## Salmo salar AMBP – Protein AMBP

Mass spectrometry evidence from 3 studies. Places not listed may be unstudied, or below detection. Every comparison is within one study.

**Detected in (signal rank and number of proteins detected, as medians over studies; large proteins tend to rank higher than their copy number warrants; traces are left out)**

- blood serum: #73 of 440 (1 study)
- blood plasma: #82 of 370 (1 study)
- pituitary gland: #2600 of 9400 (1 study)
- telencephalon: #5800 of 9700 (1 study)